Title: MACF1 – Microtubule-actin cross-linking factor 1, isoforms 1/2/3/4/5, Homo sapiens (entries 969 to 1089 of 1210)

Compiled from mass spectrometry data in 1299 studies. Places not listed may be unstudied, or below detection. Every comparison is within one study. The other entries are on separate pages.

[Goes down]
* human Ff-I01 iPSCs differentiated into hepatocyte-like cells in 2D culture; day 4 of differentiation vs day 0 iPSCs: 2.9-fold (n=2)
* human Ff-I01 iPSCs differentiated into hepatocyte-like cells in 2D culture; day 7 of differentiation vs day 0 iPSCs: 3-fold (n=3)
* human Ff-I01 iPSCs differentiated into hepatocyte-like cells in 2D culture; day 9 of differentiation vs day 0 iPSCs: 1.5-fold (n=3)
* human jejunal enteroids derived from adult stem cells; apical-out suspension culture vs Matrigel culture, both in differentiation medium for 6 days: 2.2-fold (n=4)
* human JMSU1 bladder cancer cells; erdafitinib-resistant vs parental: 2.2-fold (n=3)
* lysosomes isolated by Lyso-IP from human K562 CRISPRi cells (total lysosomal extract); ATP6V1E1 knockdown vs non-targeting control: 2.2-fold (n=3)
* human K562 chronic myeloid leukemia cells and their imatinib-resistant derivative ImR; imatinib-resistant ImR vs parental K562, both drug-free: 1.8-fold (n=4)
* surgically resected lung tissue from lung adenocarcinoma patients; lung adenocarcinoma vs matched adjacent normal lung: 2.1-fold (n=22)
* lung tissue of non-small cell lung cancer patients; lung tumor vs normal tumor-adjacent tissue: 2.1-fold (n=25)
* human MCF7 breast cancer cells; STARD7 shRNA knockdown vs control shRNA: 1.6-fold (n=3)
* human PC-3 prostate cancer cells; long-term zinc treatment vs untreated: 1.7-fold (n=3)
* human ReNcell neural stem cells differentiated into neurons; day 3 vs day 0 of neuronal induction, 3D culture: 1.3-fold (n=2)
* human ReNcell neural stem cells differentiated into neurons; day 8 vs day 0 of neuronal induction, 3D culture: 1.4-fold (n=2)
* human ReNcell neural stem cells differentiated into neurons; day 18 vs day 0 of neuronal induction, 3D culture: 1.6-fold (n=2)
* in vitro stimulated primary human T cells; chronic vs acute stimulation at day 6: 1.8-fold (n=3)
* in vitro stimulated primary human T cells; chronic vs acute stimulation at day 8: 1.7-fold (n=3)
* chromatin fraction of human U2OS cells; H2O2 (60 min) vs untreated: 1.6-fold (n=4)
* human WaGa Merkel cell carcinoma cells; TA shRNA knockdown vs no knockdown, both with doxycycline for 9 days: 1.5-fold (n=3)

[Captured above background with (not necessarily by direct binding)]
* streptavidin pull-downs from human 16HBE bronchial epithelial cells; CAR-BirA BioID vs control construct: 21-fold (n=4)
* anti-HA pull-downs from human A549 cells expressing HA-tagged viral proteins; HA-SARS-CoV ORF3b pull-down vs control pull-down: 2.8-fold (n=4)
* PhastID proximity-labeling streptavidin pull-downs from human A549 cells; KRAS G12C PhastID pull-down vs no-bait control: 15-fold (n=3)
* PhastID proximity-labeling streptavidin pull-downs from human A549 cells; KRAS G12D PhastID pull-down vs no-bait control: 14-fold (n=3)
* PhastID proximity-labeling streptavidin pull-downs from human A549 cells; KRAS G12V PhastID pull-down vs no-bait control: 10-fold (n=3)
* streptavidin pull-downs of biotinylated proteins from CD9-knockout human A549 lung epithelial cells; CD9-TurboID vs cytosolic TurboID, 30 min biotin: 2.3-fold (n=3)
* RNA probe (GGACU-UUAUU ARE motif) pull-downs from lysates of activated human T cells; m6A-methylated ARE probe vs unmethylated probe: 3.4-fold (n=4, technical repeats)
* human cells expressing BirA-FLAG fusion proteins, biotin-labelled proteins; EIF4A2-BirA-FLAG BioID vs EGFP-BirA-FLAG BioID: 6.9-fold (n=2)
* co-immunoprecipitates from transfected human cells; IL-12alpha co-IP vs empty vector, both UV-irradiated: 2.9-fold (n=3)
* co-immunoprecipitates from transfected human cells; IL-23alpha co-IP vs empty vector, both UV-irradiated: 3.4-fold (n=3)
* streptavidin pull-downs from human cells expressing miniTurbo-OPTN-GFP; biotin labeling vs no biotin, both after bafilomycin A1 pretreatment: 4.1-fold (n=4)
* streptavidin pull-downs from human cultured cells expressing BirA*-Flag fusions; PHB2-BirA*-Flag pull-down vs BirA*-Flag alone: 4.9-fold (n=3)
* streptavidin bead pull-downs from lysates of differentiated human KM571 muscle cells; LNA phosphorothioate SSO pull-down vs beads alone: 9.9-fold (n=3)
* streptavidin bead pull-downs from lysates of differentiated human KM571 muscle cells; 2'MOE phosphorothioate SSO pull-down vs beads alone: 6.8-fold (n=3)
* streptavidin bead pull-downs from lysates of differentiated human KM571 muscle cells; tcDNA phosphorothioate SSO pull-down vs beads alone: 7.9-fold (n=3)
* streptavidin bead pull-downs from lysates of differentiated human KM571 muscle cells; tcDNA TSB-C1 pull-down vs beads alone: 6.8-fold (n=3)
* streptavidin bead pull-downs from lysates of differentiated human KM571 muscle cells; tcDNA TSB-T3 pull-down vs beads alone: 8.4-fold (n=3)
* GFP-nanobody pull-downs from human endothelial cells expressing mEGFP-tagged proteins; mEGFP-STXBP5 VAMP-like domain pull-down vs mEGFP alone: quantified only in VLD pull-down (n=3)
* lncRNA RAP-MS pull-downs from human foreskin fibroblasts lytically infected with HCMV Toledo; RNA1.2 sense probe vs antisense probe: quantified only in RNA1.2 sense (n=2)
* lncRNA RAP-MS pull-downs from human foreskin fibroblasts lytically infected with HCMV Toledo; RNA4.9 sense probe vs antisense probe: quantified only in RNA4.9 sense (n=2)
* anti-HA pull-downs from human glioblastoma cells; CD47 pull-down vs control vector: 5-fold (n=3)
* anti-GFP pull-downs from human HEK293 cells expressing ZCCHC4-GFP vs anti-GFP pull-downs from human HEK293 cells expressing GFP; ZCCHC4-GFP pull-down vs GFP alone: quantified only in ZCCHC4-GFP (n=6)
* streptavidin bead pull-downs from human HEK293 cell lysate; biotinylated papaverine pull-down vs biotinylated linker control pull-down: 15-fold (n=3, technical repeats)
* anti-FLAG pull-downs from human HEK293 cells transfected with FLAG-tagged constructs; FLAG-POLR3B wild type pull-down vs empty FLAG vector, 11 h: quantified only in WT 11 h (n=3)
* streptavidin pull-downs from human HEK293T cells transiently expressing BirA* fusion proteins; BirA*-LSD1 pull-down vs BirA*-NLS: quantified only in LSD1 bait (n=3)
* streptavidin pull-downs from human HEK293T cells transiently expressing BirA* fusion proteins; BirA*-PHF21A pull-down vs BirA*-NLS: quantified only in PHF21A bait (n=3)
* human 293T cells expressing APEX2 alone or APEX2-tagged ER exit site components; APEX2-SEC12 vs APEX2 alone, in parental cells: quantified only in PAR SEC12 (n=4)
* human 293T cells expressing APEX2 alone or APEX2-tagged ER exit site components; APEX2-SEC13 vs APEX2 alone, in parental cells: quantified only in PAR SEC13 (n=4)
* human 293T cells expressing APEX2 alone or APEX2-tagged ER exit site components; APEX2-SEC23B vs APEX2 alone, in parental cells: quantified only in PAR SEC23B (n=4)
* human 293T cells expressing APEX2 alone or APEX2-tagged ER exit site components; APEX2-SEC24A vs APEX2 alone, in parental cells: quantified only in PAR SEC24A (n=4)
* human 293T cells expressing APEX2 alone or APEX2-tagged ER exit site components; APEX2-SEC31A vs APEX2 alone, in parental cells: quantified only in PAR SEC31A (n=4)
* streptavidin pull-downs from human HEK293T cells; miniTurbo-CSNK1G1 (30 min biotin) vs miniTurbo-V5 alone (60 min biotin): quantified only in CK1γ1 bait (n=3)
* streptavidin pull-downs from human HEK293T cells; miniTurbo-CSNK1G3 (30 min biotin) vs miniTurbo-V5 alone (60 min biotin): quantified only in CK1γ3 bait (n=3)
* streptavidin pull-downs of biotinylated proteins from human HEK293T cells; APEX2-HspB2 with equimolar HspB3 vs APEX2-NLS control: 2.7-fold (n=2)
* GFP-Trap pull-downs from human hTERT-RPE1 cells stably expressing GFP-WDFY2 vs GFP-Trap pull-downs from human hTERT-RPE1 cells stably expressing GFP; GFP-WDFY2 pull-down vs GFP alone: quantified only in GFP-WDFY2 (n=3)
* RIME pull-downs from human MCF-7 cells; ERα pull-down vs IgG, both DMSO-treated: 4.7-fold (n=4)
* RIME pull-downs from human MCF-7 cells; ERα pull-down vs IgG, both dTRIM24-treated: quantified only in ER dTRIM24 (n=4)
* RIME pull-downs from human MCF7 cells; anti-ER pull-down vs rabbit IgG, both Nutlin-treated: 3.9-fold (n=4)
* streptavidin pull-downs of biotinylated proteins from human MRC-5/hTERT lung fibroblasts expressing TurboID fusions; IFNAR2-TurboID vs Lyn11-GFP-TurboID, both with IFN-α2 for 20 min: 9.2-fold (n=3)
* streptavidin pull-downs of biotinylated proteins from human MRC-5/hTERT lung fibroblasts expressing TurboID fusions; TYK2-TurboID vs TurboID-GFP-NES, both with IFN-α2 for 20 min: 16-fold (n=3)
* streptavidin pull-downs from human NB4 promyelocytic leukemia cells differentiated with ATRA for 7 days; BirA-KINDLIN3 vs wild type, both with biotin: 8.2-fold (n=3)
* anti-V5 pull-downs from human OVCAR5 ovarian cancer cells; V5-CT45 pull-down vs V5 alone: quantified only in OVCAR5 V5-CT45 (n=3)
* anti-FLAG pull-downs from human RCC4 cells; Flag-VHL pull-down vs control pull-down: 2.1-fold (n=3)
* streptavidin pull-downs from human U87MG glioma cells; surface-biotinylated capture vs control capture, normoxia: 3.6-fold (n=3)

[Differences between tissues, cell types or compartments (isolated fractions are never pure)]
* Homo sapiens; embryonal carcinoma cells vs foreskin fibroblasts: 4.3-fold higher (n=3)
* Homo sapiens A549 cells; late vs early endosomes, infected without amphotericin B: 2.1-fold lower (n=3)
* Homo sapiens cultured cells; nucleus vs cytoplasm in mock-infected cells: 2.3-fold higher (n=4)
* Homo sapiens; cultured fibroblasts vs cultured keratinocytes: 4-fold lower (n=5)
* conditioned medium of human DiFi colorectal cancer cells; supermeres vs extracellular vesicle pellet, 2D culture: 2.7-fold higher (n=3)
* Homo sapiens; embryonic stem cells vs foreskin fibroblasts: 1.8-fold higher (n=3)
* laser-capture microdissected formalin-fixed lung tissue from humans; epithelium overlying fibroblastic foci vs IPF alveoli: 2.9-fold lower (n=11)
* Homo sapiens; fibroblastic focus vs adjacent alveoli: 4.1-fold lower (n=6)
* laser-capture microdissected formalin-fixed lung tissue from humans; fibroblastic foci vs IPF alveoli: 2.4-fold lower (n=12)
* Homo sapiens HBMEC/ciB cells; plasma membrane vs crude membrane in HBMEC/ciB cells: 1.5-fold higher (n=3)
* Homo sapiens HEK293F cells; nuclear fraction vs cytoplasmic fraction: 1.8-fold higher (n=4)
* human HEK293T cells expressing cleavable epitope-tagged REEP5; microsomes vs cell lysate: 1.4-fold lower (n=3)
* Homo sapiens; hepatic stellate cells vs hepatocytes: 3.3-fold higher (n=3)
* Homo sapiens; HLE cells vs PH5CH hepatocytes: 4.6-fold higher (n=3)
* Homo sapiens; HT-29 cells vs iPSCs: 2.7-fold lower (n=3)
* Homo sapiens; hiPS cells vs HEK293 cells, both carrying inducible KRAB-dCas9: 3.3-fold higher (n=3)
* Homo sapiens iPSC-derived cortical neurons; neurites vs somata, wild-type ZNF804A: 2.1-fold higher (n=5)
* Homo sapiens; KURAMOCHI vs OVSAHO cells: 3.5-fold higher (n=6)
* Homo sapiens; KURAMOCHI vs NIHOVCAR3 cells: 3.3-fold higher (n=6)
* Homo sapiens; KURAMOCHI vs CAOV3 cells: 1.8-fold higher (n=6)
* sorted cells of the IDH1-mutant astrocytoma-derived line LGG275 after growth factor withdrawal; CD44-negative GLAST-negative oligodendrocyte-like cells vs CD44-positive GLAST-positive astrocyte-like cells: 1.7-fold lower (n=3)
* Homo sapiens; liver sinusoidal endothelial cells vs hepatocytes: 2.7-fold higher (n=3)
* laser-microdissected formalin-fixed paraffin-embedded lung sections from people with idiopathic pulmonary fibrosis; blood vessels vs alveoli: 2.6-fold higher (n=3)
* Homo sapiens; MCF-7 vs HEK293 cells: 1.8-fold lower (n=3)
* extracellular vesicles from human MDA-MB-231 breast cancer cells; MoVes vs small EVs: 1.6-fold higher (n=3)
* Homo sapiens; islets vs exocrine tissue, non-pregnant: 1.7-fold higher (n=6)
* Homo sapiens; PC3 vs 22RV1 cells, both vehicle controls in full medium: 4.9-fold lower (n=2)
* Homo sapiens; RKO cells vs iPSCs: 1.6-fold lower (n=3)
* Homo sapiens skeletal muscle; type II vs type I fibers, before training: quantified only in Men type I pre (n=12)
* Homo sapiens skeletal muscle; type II vs type I fibers, before training: 7.5-fold lower (n=12)

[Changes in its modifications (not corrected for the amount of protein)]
* K1338 acetylation (Q9UPN3-2): human HAP1 cells; HDAC3 knockout with catalytically inactive HDAC3 vs wild type: 1.5-fold higher (n=3)
* K1737 acetylation (Q9UPN3-2): human HAP1 cells; MS-275 (3 µM, 24 h) vs untreated: 1.5-fold higher (n=3)
* K1737 acetylation (Q9UPN3-2): human HAP1 cells; HDAC3 knockout with catalytically inactive HDAC3 vs wild type: 2.3-fold higher (n=3)
* K2145 acetylation (Q9UPN3-2): human HAP1 cells; MS-275 (3 µM, 24 h) vs untreated: 1.4-fold higher (n=3)
* K2145 acetylation (Q9UPN3-2): human HAP1 cells; HDAC3 knockout with catalytically inactive HDAC3 vs wild type: 2-fold higher (n=3)
* S1367 phosphorylation (Q9UPN3): human retinal pigment epithelial cells; USP7 inhibitor (2 h) vs untreated: 1.4-fold lower (n=3)
* S1367 phosphorylation (Q9UPN3): human retinal pigment epithelial cells; okadaic acid vs untreated: 1.9-fold lower (n=3)
* S1367 phosphorylation (Q9UPN3): human SW-480 colorectal adenocarcinoma cells; LB-100 (4 µM, 12 h) vs untreated: 2-fold higher (n=4)
* S1371 phosphorylation (H3BPE1): human skin-derived mast cells cultured from skin; SCF (8 min) vs untreated: quantified only in SCF 8 min (n=3)
* S1371 phosphorylation (H3BPE1): human skin-derived mast cells cultured from skin; SCF (30 min) vs untreated: quantified only in SCF 30 min (n=3)
* S1371 phosphorylation (H3BPE1): human skin-derived mast cells cultured from foreskin tissue; SCF (8 min) vs untreated: quantified only in SCF 8 min (n=3)
* S1371 phosphorylation (H3BPE1): human skin-derived mast cells cultured from foreskin tissue; SCF (30 min) vs untreated: quantified only in SCF 30 min (n=3)
* S1376 phosphorylation (Q9UPN3-2): human BL-2 Burkitt lymphoma cells; 30 min anti-IgM stimulation vs unstimulated, both with DMSO solvent: 1.5-fold higher (n=2)
* S1376 phosphorylation (Q9UPN3): washed blood platelets from healthy adult volunteers; CRP-XL (10 µg/ml, 5 min) vs resting: 3.8-fold higher (n=5)
* S1376 phosphorylation (Q9UPN3): human cardiac myocytes (HCM) in culture; 10% serum (10 min) vs untreated: 2.8-fold higher (n=4)
* S1376 phosphorylation (Q9UPN3): human NCI-H358 lung cancer cells; MRTX1257 (24 h) vs DMSO: 1.4-fold lower (n=4)
* S1376 phosphorylation (Q9UPN3): human HaCaT cells; 10% serum (10 min) vs untreated: 42-fold higher (n=4)
* S1376 phosphorylation (Q9UPN3): human ML-1 cells; 10% serum (10 min) vs untreated: 2.2-fold higher (n=4)
* S1376 phosphorylation (Q9UPN3): human retinal pigment epithelial cells; okadaic acid vs untreated: 2.8-fold higher (n=3)
* S1376 phosphorylation (Q9UPN3): human WM239a melanoma cells stably expressing BRAF V600E; trametinib (1 µM, 2 h) vs DMSO: 6.5-fold lower (n=4)
* S1377 phosphorylation (Q9UPN3): human NCI-H358 lung cancer cells; MRTX1257 (24 h) vs DMSO: 2-fold lower (n=4)
* S1377 phosphorylation (Q9UPN3): human retinal pigment epithelial cells; USP7 inhibitor (4 h) vs untreated: 1.6-fold higher (n=2)
* S1377 phosphorylation (Q9UPN3): human retinal pigment epithelial cells; okadaic acid vs untreated: 5.8-fold higher (n=3)
* S1378 phosphorylation (Q9UPN3): human retinal pigment epithelial cells; USP7 inhibitor (4 h) vs untreated: 1.3-fold higher (n=2)
* S1378 phosphorylation (Q9UPN3): human retinal pigment epithelial cells; okadaic acid vs untreated: 5.1-fold higher (n=3)
* S14 phosphorylation (E9PLY5): human PANC-1 pancreatic carcinoma cells; vvDD-IL2 vaccinia virus infection vs mock: 2-fold higher (n=4)
* S161 phosphorylation (O94854): human retinal pigment epithelial cells; USP7 inhibitor (2 h) vs untreated: 1.3-fold higher (n=3)
* S178 phosphorylation (O94854): differentiated human SGBS adipocytes at day 12; 2 µM rosiglitazone vs solvent control: quantified only in solvent (n=4)
* S1860 phosphorylation (Q9UPN3-2): human pluripotent stem cells differentiating into cerebral organoids; 8 days vs 0 min of differentiation: 1.8-fold higher (n=4)